# Large ribosomal subunit protein uL22 (rplV) in Vibrio cholerae [Q9KNY9]

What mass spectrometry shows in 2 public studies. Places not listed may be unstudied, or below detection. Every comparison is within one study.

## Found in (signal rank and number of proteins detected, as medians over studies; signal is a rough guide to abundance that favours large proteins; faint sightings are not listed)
- cultured cells — #60 of 2200 (1 study)

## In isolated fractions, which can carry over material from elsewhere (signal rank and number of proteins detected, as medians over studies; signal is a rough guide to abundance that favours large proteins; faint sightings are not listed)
- cultured cells, membranes — #460 of 1700 (1 study)

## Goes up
- luxO and hapR double knockout vs luxO knockout — Vibrio cholerae cells — 1.6-fold (n=4)

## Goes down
- rpoN knockout vs wild type — Vibrio cholerae cells — 1.6-fold (n=4)
- luxO knockout vs wild type — Vibrio cholerae cells — 1.6-fold (n=4)